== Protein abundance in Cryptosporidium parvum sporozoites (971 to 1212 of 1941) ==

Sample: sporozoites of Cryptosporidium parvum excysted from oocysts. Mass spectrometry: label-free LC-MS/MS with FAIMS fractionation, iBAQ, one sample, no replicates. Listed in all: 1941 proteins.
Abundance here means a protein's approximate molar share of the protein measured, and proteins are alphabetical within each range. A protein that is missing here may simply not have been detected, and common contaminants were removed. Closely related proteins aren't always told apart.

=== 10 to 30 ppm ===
Symbol	Accession	Protein name
cgd1_140	Q5CT41	
cgd1_1560	Q5CSS1	Domain KOG2577, transcription factor E2F/dimerization partner (TDP)
cgd1_1830	Q5CSP5	TB2/DP1/HVA22 family integral membrane protein that may be involved in membrane trafficking, 3x transmembrane domains
cgd1_1900	Q5CSN9	Fur1p like uracil phosphoribosyltransferase
cgd1_2460	Q5CSJ2	Uncharacterized protein
cgd1_2500	Q5CSJ1	Signal recognition particle SPR68
cgd1_2690	A3FQF0	Sm domain-containing protein
cgd1_2700	Q5CSH4	Methionine aminopeptidase
cgd1_2970	Q5CSF4	DNAJ like chaperone, 4 or more transmembrane domains
cgd1_450	Q5CT14	Uncharacterized protein
cgd1_650	Q5CT00	Predicted secreted protein, signal peptide
cgd1_780	Q5CSZ0	Uncharacterized protein
cgd1_800	Q5CSY8	Protein disulfide isomerase, signal peptide plus possible ER retention motif
cgd1_820	Q5CSY6	Palmitoyltransferase
cgd2_1470	Q5CTV0	Transcription initiation factor TFIID subunit 8
cgd2_1570	Q5CTU0	Putative vacuolar protein sorting/targeting protein 26
cgd2_220	Q5CPN0	Transcription factor TFIIF
cgd2_2310	Q5CTN4	non-specific serine/threonine protein kinase
cgd2_2430	Q5CTM3	Ximpact ortholog conserved protein seen in bacteria and eukaryotes
cgd2_2580	Q5CTK9	Uncharacterized protein
cgd2_2660	Q5CTK1	UDP N-acetylglucosamine transporter-like nucleotide sugar transporter with 10 transmembrane domains
cgd2_300	Q5CPM2	Kelch repeat-containing proteins that is fused to a HSP90-like ATpase
cgd2_3080	Q5CTG7	CpTSP10 protein
cgd2_3290	Q5CTF0	Uncharacterized protein
cgd2_3540	Q5CTC8	4x PHD domain containing protein
cgd2_3580	Q5CTC4	Uncharacterized protein
cgd2_3640	Q5CTB8	Uncharacterized protein
cgd2_3800	Q5CTA4	Uncharacterized protein
cgd2_990	Q5CTY9	Queuine tRNA-guanine transglycosylase
cgd3_1160	Q5CUX0	Uncharacterized protein
cgd3_1380	Q5CUV1	IQ calmodulin-binding motif family protein
cgd3_1460	Q5CUU3	GAF domain containing protein
cgd3_1580	Q5CUT3	Alpha glucosidase-like faimly 31 glycosyl hydrolases
cgd3_170	Q5CPG2	rRNA biogenesis protein RRP36
cgd3_1850	Q5CUQ8	Casein kinase II subunit beta
cgd3_2740	Q5CUI2	T1Dc domain containing protein
cgd3_2750	Q5CUI1	Uncharacterized protein
cgd3_3120	Q5CUE8	AOX1,alternative oxidase, possible fungal or bacterial origin, 2 transmembrane regions
cgd3_3290	Q5CUD4	Uncharacterized protein
cgd3_380	Q5CV41	Uncharacterized protein
cgd3_3900	Q5CU78	Uncharacterized protein
cgd3_4120	Q5CU58	Uncharacterized protein
cgd3_4190	Q5CU52	Secreted insulinase like peptidase
cgd3_4260	Q5CU45	Peptidaseinsulinase like peptidase
cgd3_550	Q5CV24	Protein with 12 transmembrane domains
cgd3_570	Q5CV22	Signal peptide containing protein
cgd3_590	Q5CV20	Uncharacterized protein
cgd3_610	Q5CV18	Uncharacterized protein
cgd3_650	Q5CV14	Uncharacterized protein
cgd4_1220	Q5CQC9	Ribosome biogenesis regulatory protein
cgd4_1240	Q5CQC7	Uncharacterized protein
cgd4_200	Q5CQL9	Large low complexity coiled coil protein with large repeat region
cgd4_2130	Q5CR47	TBC domain containing protein
cgd4_2420	Q5CR22	Extracellular membrane associated protein with a signal peptide, 5 ankyrin repeats, SUSHI domain and a transmembrane region
cgd4_3200	A3FQL8	RNA_pol_L_2 domain-containing protein
cgd4_3280	Q5CQU5	GATA-type domain-containing protein
cgd4_3360	Q5CQT9	WD repeat protein
cgd4_3430	Q5CQT3	Uncharacterized protein
cgd4_3440	Q5CQT2	Uncharacterized protein
cgd4_410	Q5CQK0	Deoxyhypusine hydroxylase
cgd4_4200	Q5CPS8	ER membrane protein complex subunit 2
cgd4_4340	Q5CPR5	Diacylglycerol kinase (ATP)
cgd4_4500	Q5CPQ0	Signal peptide containing cysteine rich protein, gene anchored to telomere
cgd4_870	Q5CQF9	Uncharacterized protein
cgd5_1120	Q5CRX3	DNMAP1 like Myb domain
cgd5_1140	Q5CRX2	Cinnamyl-alcohol dehydrogenase-like nucleoside diphosphate sugar epimerase
cgd5_1210	Q5CRW6	Uncharacterized protein
cgd5_1840	Q5CRQ9	Vir superfamily protein
cgd5_1890	Q5CRQ4	Uncharacterized protein
cgd5_2750	Q5CRH5	WH2 domain-containing protein
cgd5_2860	Q5CRG4	Uncharacterized protein
cgd5_3500	Q5CRB2	Uncharacterized protein
cgd5_3790	Q5CQ82	Snf7 famil
cgd5_3960	Q5CQ66	Secreted protein of the alpha beta hydrolase superfamily
cgd5_4050	Q5CQ57	Transmembrane protein
cgd5_4060	Q5CQ56	Matrin-type domain-containing protein
cgd5_4080	Q5CQ55	Articulin family protein
cgd5_4570	Q5CPD6	Uncharacterized protein
cgd5_660	Q5CS14	Thioredoxin domain containing protein
cgd6_1070	Q5CXH5	ER membrane protein complex subunit 4
cgd6_1110	Q5CXH1	Signal peptide-containing protein
cgd6_1340	Q5CXE9	START domain-containing protein
cgd6_1400	Q5CXE4	Uncharacterized protein
cgd6_1690	Q5CXB9	Putative coiled coil protein
cgd6_190	Q5CPJ1	PH domain-containing protein
cgd6_2260	Q5CX71	EIF4A-1-family RNA SFII helicase
cgd6_2410	Q5CX58	Divalent-cation tolerance protein cutA homolog
cgd6_2560	Q5CX45	Uncharacterized protein
cgd6_3530	Q5CWV8	Uncharacterized protein
cgd6_3590	Q5CWV3	26S proteasome regulatory subunit Rpn6-like PINT domain containing protein
cgd6_3800	Q5CWT5	Hexok
cgd6_3820	Q5CWT3	Membrane bound aspartyl proteinase with a signal peptide plus transmembrane domain
cgd6_3980	Q5CWS0	Uncharacterized protein
cgd6_4410	Q5CWN2	DNA-direc
cgd6_4510	Q5CWM2	Telomeric DNA binding protein SANT DNA-binding domain
cgd6_4740	Q5CWK3	SNARE associated Golgi protein
cgd6_5130	Q5CWG9	tRNA (guanine(37)-N1)-methyltransferase
cgd6_5250	Q5CWG0	Transcription elongation factor, SPT6-like
cgd6_5260	Q5CWF9	ABC transporter ATpase with 2 AAA domains
cgd6_5320	Q5CWF3	AP2/ERF domain-containing protein
cgd6_5360	Q5CWF0	Uncharacterized protein
cgd6_5460	Q5CPF2	Uncharacterized protein
cgd6_690	Q5CXK7	Ribonucleotide reductase small subunit, duplicated adjacent protein
cgd7_1060	Q5CYT8	Apicomplexan conserved protein with 2 or more transmembrane domains
cgd7_1080	Q5CYT6	eIF3-p47 with JAB/PAD domain
cgd7_110	Q5CZ23	Putative sortilin, SMART_VSP10 domain, possible signal peptide
cgd7_1130	Q5CYT1	Protein with 2 bromo domains
cgd7_1170	Q5CYS8	Protein containing ringfinger+4xC2H2+littlefinger domains
cgd7_1430	Q5CYQ3	Possible phosphodiesterase/alkaline phosphatase D, of possible plant or bacterial origin
cgd7_1510	Q5CYP6	Uncharacterized protein
cgd7_1610	Q5CYN9	Uncharacterized low complexity protein
cgd7_1940	Q5CYK9	Coiled coil protein
cgd7_2240	Q5CYI2	Uncharacterized protein
cgd7_2260	Q5CYI0	Uncharacterized conserved protein, signal peptide
cgd7_230	Q5CZ14	RPR45-like archaeo-eukaryotic exosomal RNAse PH
cgd7_2320	Q5CYH5	Thioesterase of the a/b hydrolase superfamily, possible bacterial origin
cgd7_2550	A3FPP1	Hydrolase_4 domain-containing protein
cgd7_2680	Q5CYE2	Clathrin assembly protein
cgd7_2710	Q5CYD9	Ataxin2 related nudix domain protein (RNA processing phosphatase/ATpase domain)
cgd7_2790	Q5CYD2	Regena domain protein (CCR-Not complex protein subunit 3), putative
cgd7_3250	Q5CY91	Membrane protein with no close homologs
cgd7_3260	Q5CY90	SWIB domain protein
cgd7_3640	Q5CY53	ATP-dependent (S)-NAD(P)H-hydrate dehydratase
cgd7_3860	Q5CY32	Uncharacterized protein
cgd7_3910	Q5CY28	Cysteine rich protein with two potential transmembrane domain regions
cgd7_4070	A3FPQ6	ATPase ASNA1 homolog
cgd7_4250	Q5CY01	Protein-serine/threonine phosphatase
cgd7_4310	Q5CXZ5	Extracellular protein with a signal peptide and 4 SCP domains
cgd7_4340	Q5CXZ2	Very large secreted protein, signal peptide
cgd7_4470	Q5CXY2	Protein-tyrosine-phosphatase
cgd7_4480	Q5CXY1	T8M16_190 RRM protein of possible plant origin
cgd7_4490	Q5CXY0	Signal peptide-containing protein with transmembrane domain
cgd7_4560	Q5CXX5	Gigantic extracellular protein with interesting sushi (9x) and archaeal protease type repeats having the domain architecture: signal peptide-CRYPB(3x)-sushi (9x)-archaeoglobus type repeats (2x)
cgd7_4590	Q5CXX2	Mth1. SpoU superfamily-SPOUT methylase
cgd7_5150	Q5CXS2	Oocyst wall protein 5
cgd7_5210	Q5CXR6	Bromodomain protein
cgd7_830	Q5CYV8	Queuine tRNA-ribosyltransferase catalytic subunit 1
cgd8_1250	Q5CW87	SEC24C-like component of COPII coatamer of ER-golgi vesicles
cgd8_1560	Q5CW56	Peptidyl-prolyl cis-trans isomerase
cgd8_20	Q5CQ13	Signal peptide, predicted secreted protein of cryptosprodidium-specific SKSR gene family
cgd8_2650	Q5CVV4	Uncharacterized protein
cgd8_2820	Q5CVT7	Membrane associated DNAJ with 6 transmembrane domain, signal peptide
cgd8_290	Q5CPY7	Serine-threonine protein phosphatase
cgd8_3230	Q5CVQ0	AP2/ERF domain-containing protein
cgd8_4180	Q5CVG1	Uncharacterized glycine-rich low complexity protein
cgd8_4230	Q5CVF6	FAD/NAD(P)-binding rossman fold oxidoreductase fused to a glucose-methanol-choline (GMC) oxidoreductase domain
cgd8_4320	Q5CVE9	Possible conserved domain (Zn finger)
cgd8_4590	Q5CVC5	Uncharacterized protein
cgd8_4620	Q5CVC2	ISWI related chromatinic protein with an apicomplexan specific domain architecture composed of 3x PHD+SNF2 ATpase+2xPHD
cgd8_4660	Q5CVB8	Uncharacterized protein
cgd8_4680	Q5CVB6	Ribosome production factor 2 homolog
cgd8_4750	Q5CVB0	Dbp5p-like eIF4A-1-family RNA SFII helicase
cgd8_4800	Q5CVA5	SSM4 like ring finger with a forkhead associated (FHA) domain (Apicomplexan-specific architecture)
cgd8_4890	Q5CV97	Putative clathrin assembly protein AP19, small subunit
cgd8_4910	Q5CV96	PAN2 family 35 exonuclease, UBC hydrolase (Inactive) plus nuclease
cgd8_5090	Q5CV80	Transmembrane protein
cgd8_510	Q5CPW7	Pus1p-like type II pseudousynthas TruA
cgd8_5140	Q5CV76	Possible coated vesicle proteins, emp24/gp25L/p24 family, signal peptide, possible transmembrane domain at C-terminus
cgd8_5160	Q5CV74	Uncharacterized apicomplexan-specific protein
cgd8_5260	Q5CV65	Srp101p GTpase, signal recognition particle receptor alpha subunit
cgd8_530	Q5CPW5	Uncharacterized protein
cgd8_5350	Q5CV56	Uncharacterized protein
cgd8_70	Q5CQ08	Metallophos domain-containing protein
cgd8_880	Q5CWC3	Transcription initiation factor TFIIB Sua7p ZnR+2cyclins
CPATCC_0000650	Q5CPV9	AAA-type ATPase/BRCT/DNA polymerase III delta subunit/Replication factor RFC1 C terminal domain containing protein
CPATCC_0001330	Q5CW84	Centrin/caltractin
CPATCC_0001840	CPATCC_0001840-RA-p1	Uncharacterized Secreted Protein
CPATCC_0003080	Q5CVS5	Replication factor C like AAA Atpase
CPATCC_0003120	CPATCC_0003120-RA-p1	Exosome complex RNA-binding protein 1/RRP40/RRP4
CPATCC_0003780	Q5CVL9	Predicted secreted protein
CPATCC_0004340	Q5CVG7	Caltractin (Centrin)-like, contains 3x EFh domains
CPATCC_0004410	Q5CVF9	Uncharacterized protein with several coiled-coil regions
CPATCC_0005780	Q5CZ27	Hat1-like acetyltransferase
CPATCC_0006060	Q5CZ05	Endomembrane protein 70 Nonaspanin (TM9SF)
CPATCC_0006590	A3FPM4	Putative patched family protein
CPATCC_0007330	CPATCC_0007330-RA-p1	Uncharacterized protein
CPATCC_0007430	Q5CYN3	Nuclear pore protein RBP16/17 (RAN binding protein 16/17)
CPATCC_0010090	CPATCC_0010090-RA-p1	Uncharacterized protein
CPATCC_0010280	Q5CXZ0	Eukaryotic nuclear movement protein nudC-like protein
CPATCC_0010950	Q5CXT5	WD40 repeat containing protein
CPATCC_0012200	A3FPS7	Protein phosphatase-1 regulatory subunit 7 alpha2
CPATCC_0012680	Q5CXG3	Diphthine synthase
CPATCC_0012750	Q5CXF6	Phospholipid/glycerol acyltransferase
CPATCC_0014020	A3FPU7	Ubiquitin-transferase,putative
CPATCC_0014100	Q5CX46	Luc7-related protein
CPATCC_0014400	Q5CX22	Sucrose-phosphatase-like protein /HAD superfamily hydrolase
CPATCC_0014880	Q5CWX9	CCCH+ringfinger domains protein
CPATCC_0014900	Q5CWX6	SPX/VTC domain containing protein
CPATCC_0015460	A3FPW3	SNF2 helicase
CPATCC_0016160	Q5CWM0	Uncharacterized protein
CPATCC_0016830	CPATCC_0016830-RA-p1	unspecified product
CPATCC_0016940	Q5CWF2	Uncharacterized protein
CPATCC_0017120	A3FQM6	Uncharacterized protein
CPATCC_0017930	Q5CQG7	4F5-like/Zinc-binding domain-containing/At2g23090-like protein
CPATCC_0018030	A3FQN7	Splicing factor 3B subunit 5/RDS3 complex subunit 10
CPATCC_0018130	CPATCC_0018130-RA-p1	Serine/threonine protein kinase
CPATCC_0018820	CPATCC_0018820-RA-p1	Microsomal signal peptidase subunit(SPC12)
CPATCC_0019250	A3FQM1	Protein kinase/EF-hand domain containing protein
CPATCC_0019820	Q5CQY4	unspecified product
CPATCC_0020710	Q5CR56	Vacuolar import/degradation Vid27-related protein
CPATCC_0021350	Q5CPU1	GTP binding/Guanine nucleotide-binding protein-like 3 N-terminal domain containing protein
CPATCC_0021560	Q5CPR9	Beta adaptin
CPATCC_0021850	Q5CS67	Signal peptide containing large protein with proline stretches
CPATCC_0022050	A3FQG5	Serine/threonine protein kinase
CPATCC_0024040	Q5CRM3	Uncharacterized protein
CPATCC_0024170	Q5CRL3	PDZ domain containing protein
CPATCC_0024320	Q5CRJ8	Serine/threonine-protein kinase
CPATCC_0024860	A3FQJ6	Doublecortin/p25-alpha domain containing protein
CPATCC_0025570	Q5CQ77	Adapter-protein complex 1 gamma subunit
CPATCC_0026260	A3FQK3	GrpE nucleotide exchange factor
CPATCC_0026890	A3FQA4	Enhancer of rudimentary
CPATCC_0027460	Q5CTE5	Ser/Thr protein kinase
CPATCC_0027610	A3FQ95	DNA polymerase III delta subunit
CPATCC_0027750	Q5CTH1	Uncharacterized protein
CPATCC_0027830	A3FQ91	Serine/threonine phosphatase
CPATCC_0027950	Q5CTI7	Pleckstrin homology domain containing protein
CPATCC_0027970	A3FQ88	Spt4/RpoE2 zinc finger
CPATCC_0028370	A3FQ85	Trm112p-like protein
CPATCC_0029360	A3FQ65	SUMO-1 activating enzyme subunit 2
CPATCC_0029810	A3FQ60	Mitochondrial carrier protein
CPATCC_0030720	A3FQR1	Notchless
CPATCC_0031640	CPATCC_0031640-RA-p1	Uncharacterized protein
CPATCC_0031730	A3FQ14	K Homology domain type 1/ Exosome complex RNA-binding protein
CPATCC_0031800	CPATCC_0031800-RA-p1	Uncharacterized protein
CPATCC_0032050	Q5CUX7	Rrp9p/U3-55K-family snoRNP-associated protein with several WD40 repeats
CPATCC_0032770	A3FQ23	Casein kinase I
CPATCC_0033290	A3FQ29	cGMP phosphodiesterase A4
CPATCC_0033620	Q5CUJ2	RNA polymerase Rpb1
CPATCC_0034200	Q5CUE5	Transmembrane protein
CPATCC_0034250	A3FQ43	HAD-like/Lipin domain containing protein
CPATCC_0034880	Q5CU81	Uncharacterized protein
CPATCC_0035580	A3FQG1	Aspartyl (Acid) protease
CPATCC_0035940	CPATCC_0035940-RA-p1	Tubulin binding cofactor A
CPATCC_0036480	Q5CSG3	Target SNARE coiled-coil homology domain containing protein
CPATCC_0036860	A3FQE5	Serine/threonine-protein phosphatase 2A activator
CPATCC_0037100	Q5CSL0	LSM domain containing protein
CPATCC_0037580	CPATCC_0037580-RA-p1	Rab5-interacting protein
CPATCC_0038860	Q5CT07	V-type proton ATPase proteolipid subunit
CPATCC_0039090	Q5CT26	AP endonuclease 2
CPATCC_0039130	Q5CT30	C2H2-type Zinc finger domain containing protein
CPATCC_0039170	Q5CT33	Glycosyl transferase,family 1
CPATCC_0039460	Q5CPE1	GMP synthase